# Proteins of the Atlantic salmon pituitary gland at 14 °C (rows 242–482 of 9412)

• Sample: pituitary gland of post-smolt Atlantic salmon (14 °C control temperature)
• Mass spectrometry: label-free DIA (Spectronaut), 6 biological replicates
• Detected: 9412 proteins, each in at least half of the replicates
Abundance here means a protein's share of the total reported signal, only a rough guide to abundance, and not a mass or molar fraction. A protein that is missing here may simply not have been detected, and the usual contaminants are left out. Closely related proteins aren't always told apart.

14-3-3 protein zeta (LOC106571252): 0.047%; 40S ribosomal protein S14 (RS14): 0.047%; Sulfotransferase (ST1S3): 0.047%; Phosphoglycerate kinase (pgk1): 0.047%; Aminopeptidase W07G4.4 (LOC106585072): 0.047%; Uncharacterized protein LOC106583398 isoform X1 (LOC106583398): 0.046%; Vimentin-like (LOC106596074): 0.046%; AP-2 complex subunit alpha (LOC106562310): 0.046%; phosphopyruvate hydratase (LOC106565361): 0.046%; Alpha-1-antitrypsin homolog (LOC106608112): 0.046%.
RNA-binding protein 4.1-like (LOC106608730): 0.046%; Complement component C9 (c9): 0.046%; ADP-ribosylation factor (ARF1): 0.046%; Transforming protein RhoA-like isoform X1 (LOC106572042): 0.045%; 40S ribosomal protein S19 (RS19): 0.045%; 26S protease regulatory subunit S10B (PRS10): 0.045%; Fibrinogen gamma chain-like (LOC106602564): 0.045%; Neuroendocrine convertase 1 (LOC106583415): 0.045%, seen in 5 of 6; 60 kDa heat shock protein, mitochondrial (LOC100136430): 0.044%; Eukaryotic translation initiation factor 3 subunit B (LOC106593905): 0.044%.
alanine transaminase (LOC106600424): 0.044%; Fructose-bisphosphate aldolase (aldoc): 0.043%; N-acetyltaurine hydrolase (pter): 0.043%; 60 kDa heat shock protein, mitochondrial (LOC106586369): 0.043%; T-complex protein 1 subunit zeta (LOC106612827): 0.043%; Small ribosomal subunit protein eS1 (rps3a): 0.043%; T-complex protein 1 subunit epsilon (TCPE): 0.043%; Sialidase-4 precursor (NEU4): 0.043%, seen in 5 of 6; Alpha-internexin-like isoform X1 (LOC106588656): 0.043%, seen in 5 of 6; Transmembrane emp24 domain-containing protein 9 (TMED9): 0.043%.
Neural cell adhesion molecule 1-like isoform X1 (LOC106567728): 0.042%; Glycine--tRNA ligase (gars): 0.042%; dynamin GTPase (LOC106600414): 0.042%; T-complex protein 1 subunit eta (cct7): 0.042%; Alpha-1,4 glucan phosphorylase (LOC106611459): 0.042%; Nucleosome assembly protein 1-like 1-A isoform X1 (LOC106609764): 0.042%; Stress-induced-phosphoprotein 1 (Hsp70/Hsp90-organizing) (stip1): 0.042%; Septin (LOC106567502): 0.042%; Serine/threonine-protein phosphatase 2A 65 kDa regulatory subunit A beta isoform (LOC106612458): 0.042%; Sodium/potassium-transporting ATPase subunit alpha (LOC106605102): 0.042%.
Uncharacterized protein LOC106612629 (LOC106612629): 0.042%; Galectin (LEG): 0.042%; F-box only protein 2-like (LOC106583126): 0.041%; S-(hydroxymethyl)glutathione dehydrogenase (ADHX): 0.041%; Citrate synthase (LOC106572524): 0.041%; Tubulin alpha chain (LOC106565438): 0.041%; Tubulin alpha chain (LOC106582505): 0.041%; Protein disulfide-isomerase A6 (PDIA6): 0.041%; SH3 domain-binding glutamic acid-rich-like protein 3 (SH3L3): 0.041%; 26S protease regulatory subunit 6A isoform X1 (prs6a): 0.041%.
Heat shock 70 kDa protein 4 isoform X1 (LOC100380717): 0.041%; Tubulin beta chain (LOC106586934): 0.041%; Ras-related protein Rab-7a (LOC106565818): 0.04%; Proto-oncogene tyrosine-protein kinase receptor Ret (RET1): 0.04%; Isocitrate dehydrogenase (LOC106582376): 0.04%; Myosin regulatory light chain 2, smooth muscle isoform (LOC106578694): 0.04%; Transcription factor BTF3 (LOC106569747): 0.04%; Proteasome subunit alpha type (PSA1): 0.04%; Heat shock protein 75 kDa, mitochondrial (trap1): 0.04%; 26S protease regulatory subunit 6B (PRS6B): 0.04%.
Cytochrome b-c1 complex subunit 2, mitochondrial (uqcrc2): 0.039%; F-actin-capping protein subunit beta (LOC106583096): 0.039%; 60S ribosomal protein L7 (RL7): 0.039%; Methylthioribose-1-phosphate isomerase (LOC106595636): 0.039%; ATP synthase subunit epsilon, mitochondrial (ATP5E): 0.039%; aldehyde dehydrogenase (NAD(+)) (AL7A1): 0.039%; 40S ribosomal protein S10-like isoform X1 (LOC106567293): 0.038%; Aminopeptidase (LOC106587691): 0.038%; 60S ribosomal protein L11 (LOC106570028): 0.038%; Sodium/potassium-transporting ATPase subunit beta (AT233): 0.038%.
Malate dehydrogenase (LOC106564857): 0.038%; RNA-binding protein 4B-like (LOC106577684): 0.038%; Actin, alpha cardiac muscle 1 (actc1): 0.038%; 26S protease regulatory subunit 8 (LOC106579096): 0.038%; Cytochrome c oxidase subunit 4 (COX41): 0.038%; Obg-like ATPase 1 (OLA1): 0.038%; Heterogeneous nuclear ribonucleoprotein K (hnrnpk): 0.038%; Calponin (CNN3): 0.037%; ADP-ribosylation factor (LOC106599871): 0.037%; Echinoderm microtubule-associated protein-like 2 isoform X1 (LOC106612693): 0.037%.
40S ribosomal protein S23 (rs23): 0.037%; Hemopexin (LOC106575321): 0.037%; 4-trimethylaminobutyraldehyde dehydrogenase (A9A1A): 0.037%; Stress-70 protein, mitochondrial (GRP75): 0.037%; Nicotinamide phosphoribosyltransferase (LOC100380855): 0.037%; Protein sel-1 homolog 1-like isoform X1 (LOC106571688): 0.037%; 6-phosphogluconate dehydrogenase, decarboxylating (6PGD): 0.037%; Serine/arginine-rich splicing factor 2-like (LOC106612293): 0.037%; Acetyl-CoA acetyltransferase, mitochondrial (acat1): 0.037%; Ras-related protein Rab-6A-like isoform X3 (LOC106604734): 0.037%.
Pyruvate dehydrogenase E1 component subunit beta (pdhb): 0.037%; Annexin (LOC106589908): 0.036%; 60S ribosomal protein L24 (RL24): 0.036%; 26S proteasome non-ATPase regulatory subunit 14 (PSDE): 0.036%; Tubulin alpha chain (LOC106572604): 0.036%; 26S protease regulatory subunit 4 (psmc1): 0.036%; Adipocyte plasma membrane-associated protein (apmap): 0.036%; Hypoxia up-regulated protein 1 (LOC100380749): 0.036%; Heterogeneous nuclear ribonucleoprotein A0-like (LOC106604941): 0.036%; Uncharacterized protein LOC106590683 (LOC106590683): 0.036%, seen in 5 of 6.
40S ribosomal protein S13 (rps13): 0.036%; T-complex protein 1 subunit delta (TCPD): 0.035%; Glycerol-3-phosphate dehydrogenase (LOC106574437): 0.035%; Lamin-A-like (LOC106580679): 0.035%; Uncharacterized protein LOC106584129 isoform X1 (LOC106584129): 0.035%; Non-POU domain-containing octamer-binding protein-like isoform X1 (LOC106603296): 0.035%; Coatomer subunit gamma (COPG2): 0.035%; inorganic diphosphatase (IPYR): 0.035%; RNA-binding protein FUS-like isoform X1 (LOC106580678): 0.035%; 60S ribosomal protein L5 (RL5): 0.035%.
Actin-related protein 3-like (LOC106581699): 0.035%; Nidogen-1-like isoform X1 (LOC106578745): 0.035%; peptidylprolyl isomerase (fkbp4): 0.034%; Coatomer subunit alpha (copa): 0.034%; V-type proton ATPase subunit E 1-like (LOC106609471): 0.034%; Endoplasmic reticulum resident protein 44-like (LOC106606037): 0.034%; Heterogeneous nuclear ribonucleoprotein A/B-like isoform X2 (LOC106603926): 0.034%; 60S acidic ribosomal protein P2 (LOC106563517): 0.034%; Fatty acid-binding protein, heart (fabp3): 0.034%; UMP-CMP kinase (LOC106568761): 0.034%.
Methyltransferase DDB_G0268948 isoform X1 (LOC106586297): 0.034%; Heterogeneous nuclear ribonucleoprotein A/B-like isoform X2 (LOC106611940): 0.034%; 60S ribosomal protein L26 (LOC106612153): 0.034%; Ubiquitin-like modifier-activating enzyme 1 (uba1): 0.034%; Glutathione S-transferase A (GSTA): 0.034%; NADH-cytochrome b5 reductase (LOC106576319): 0.033%; Heterogeneous nuclear ribonucleoprotein A0 (ROA0): 0.033%; Receptor-type tyrosine-protein phosphatase-like N isoform X1 (ptprn): 0.033%; 60S ribosomal protein L8 (LOC106586796): 0.033%; Annexin (LOC106611643): 0.033%.
Isocitrate dehydrogenase (idh3a): 0.033%; Secretogranin-2-like (LOC106569633): 0.033%; Argininosuccinate synthase (ASSY): 0.033%; V-type proton ATPase subunit G (VATG1): 0.033%; Acidic leucine-rich nuclear phosphoprotein 32 family member (LOC106610273): 0.033%; 60S acidic ribosomal protein P1 (RLA1): 0.033%; ATP-citrate synthase (LOC106601015): 0.033%; Major vault protein (MVP): 0.033%; Heterogeneous nuclear ribonucleoprotein K (LOC106568347): 0.033%; Protein transport protein Sec61 subunit gamma (SC61G): 0.033%.
Beta-centractin-like (LOC106563059): 0.033%; Collagen alpha-1(XII) chain-like isoform X1 (LOC106573748): 0.033%; asparagine--tRNA ligase (LOC106568532): 0.033%; F-actin-capping protein subunit alpha (CAZA1): 0.033%; ATP synthase subunit gamma (atp5c1): 0.032%; High mobility group protein B1 isoform X1 (hmgb1): 0.032%; Trifunctional enzyme subunit beta, mitochondrial (ECHB): 0.032%; Inosine-5'-monophosphate dehydrogenase (IMDH1): 0.032%; Annexin (anxa6): 0.032%; Ras-related C3 botulinum toxin substrate 1-like (LOC106606208): 0.032%.
Coactosin-like protein (cotl1): 0.032%; Profilin (LOC106598797): 0.032%; Radixin-like isoform X1 (LOC106575324): 0.032%; Thyrotropin subunit beta (tshb): 0.032%, seen in 5 of 6; Carbonic anhydrase (CAHZ): 0.032%; Proteasome subunit beta (PSB6): 0.032%; serine--tRNA ligase (LOC106572754): 0.031%; Collagen alpha-1(XII) chain-like isoform X1 (LOC106610773): 0.031%; ATP synthase subunit O, mitochondrial (LOC100194724): 0.031%; Ribosomal protein L19 (rpl19): 0.031%.
Programmed cell death 6-interacting protein isoform X1 (pdcd6ip): 0.031%; Translocon-associated protein subunit alpha (ssr1): 0.031%; Lamin-B1 (lmnb1): 0.031%; Annexin (anx11): 0.031%; Heterogeneous nuclear ribonucleoprotein A0 (LOC100136535): 0.031%; Histone H1x (H1X): 0.031%; Tubulin beta-3 chain isoform X1 (tbb3): 0.031%; small monomeric GTPase (LOC106567206): 0.031%; 60S ribosomal protein L9 (rpl9): 0.031%; Phosphoserine aminotransferase (psat1): 0.03%.
60S ribosomal protein L5 (rpl5a): 0.03%; ATP-citrate synthase (LOC106589258): 0.03%; CUGBP Elav-like family member 3-B isoform X1 (LOC106562123): 0.03%; 40S ribosomal protein S28 (RS28): 0.03%; 60S ribosomal protein L23 (RL23): 0.03%; Poly(RC)-binding protein 3-like isoform X1 (LOC106575524): 0.03%; Heterogeneous nuclear ribonucleoprotein M-like isoform X1 (LOC106573572): 0.03%; Low molecular weight phosphotyrosine protein phosphatase (PPAC): 0.03%; Vesicle-fusing ATPase (LOC106583880): 0.03%; Prohibitin (PHB2): 0.029%.
Filamin-B (flnb): 0.029%; Complement factor H-like (LOC106560550): 0.029%; Interleukin enhancer-binding factor 2 homolog (LOC106588321): 0.029%; Apolipoprotein A-I isoform X1 (LOC100136573): 0.029%; Eukaryotic translation initiation factor 3 subunit I (EIF3I): 0.029%; 60S ribosomal protein L6 (rpl6): 0.029%; Serine/arginine-rich splicing factor 3 isoform X2 (LOC106565658): 0.029%; Sialic acid synthase (SIAS): 0.029%; Adenylyl cyclase-associated protein 1 isoform X1 (cap1): 0.028%; LIM and SH3 domain protein 1 (LOC106600981): 0.028%.
Proliferation-associated protein 2G4-like (LOC106567055): 0.028%; neuroblast differentiation-associated protein AHNAK-like (LOC106604153): 0.028%; ATP-dependent RNA helicase (LOC106560692): 0.028%; Elongation factor 1-beta (EF1B): 0.028%; LIM and SH3 domain protein 1 (LOC106607249): 0.028%; 26S proteasome non-ATPase regulatory subunit 13 (LOC106592786): 0.028%; Proteasome subunit beta (LOC106584215): 0.028%; Nascent polypeptide-associated complex subunit alpha, muscle-specific form-like isoform X1 (LOC106571941): 0.028%; Annexin (ANXA4): 0.028%; Ras-related protein Rab-5A-like (LOC106582071): 0.028%.
Calmodulin (CALM): 0.028%; Myeloid-derived growth factor-like (LOC106613675): 0.028%; Tropomyosin beta chain isoform X2 (LOC106571564): 0.028%; Guanine nucleotide-binding protein G(O) subunit alpha-like (LOC106587424): 0.028%, seen in 5 of 6; Glutathione S-transferase omega (GSTO1): 0.028%; 40S ribosomal protein S29 (rps29): 0.028%; Transitional endoplasmic reticulum ATPase (LOC106585012): 0.028%; Ubiquitin carboxyl-terminal hydrolase (LOC106583425): 0.027%; Large ribosomal subunit protein eL20 (rpl18a): 0.027%; Lamin-B2 (lmnb2): 0.027%.
Secretogranin-2 (SCG2): 0.027%, seen in 5 of 6; Lysine--tRNA ligase (LOC106587184): 0.027%; Alpha-actinin-4 isoform X1 (LOC106612603): 0.027%; Eukaryotic translation initiation factor 3 subunit F (LOC106569576): 0.027%; 40S ribosomal protein S8 (LOC106596289): 0.027%; Actin-related protein 2/3 complex subunit 4 (ARPC4): 0.027%; Translationally-controlled tumor like protein (TCTP): 0.027%; peptidylprolyl isomerase (LOC106588749): 0.027%; Proteasome subunit alpha type (PSA3): 0.027%; 40S ribosomal protein S12 (rps12): 0.027%.
Coatomer subunit beta'-like (LOC106569002): 0.027%; Proteasome subunit beta (psmb3): 0.026%; Receptor expression-enhancing protein (REEP5): 0.026%; Galectin (LOC106591812): 0.026%; Small ribosomal subunit protein eS7 (rps7): 0.026%; Cytochrome b-c1 complex subunit 1, mitochondrial-like (LOC106565806): 0.026%; Ependymin-like (LOC106563665): 0.026%; AP complex subunit beta (LOC100380745): 0.026%; 60S ribosomal protein L17 (rpl17): 0.026%; KH domain-containing, RNA-binding, signal transduction-associated protein 3-like isoform X1 (LOC106570219): 0.026%.
Splicing factor, proline- and glutamine-rich-like isoform X1 (LOC106570021): 0.026%; Polypyrimidine tract-binding protein 1-like isoform X1 (LOC106575485): 0.026%; Tropomyosin alpha-3 chain isoform X4 (LOC106570192): 0.026%; Erythrocyte band 7 integral membrane protein-like isoform X1 (LOC106565434): 0.026%; Lamin-A-like (LOC106569771): 0.026%; Histone-binding protein RBBP7 isoform X1 (rbbp7): 0.025%; Nucleolysin TIA-1 isoform p40-like isoform X3 (LOC106568058): 0.025%; Calreticulin (LOC106599148): 0.025%; Cold-inducible RNA-binding protein B-like isoform X1 (LOC106573600): 0.025%; 40S ribosomal protein S26 (RS26): 0.025%.
Neuroserpin (NEUS): 0.025%, seen in 5 of 6.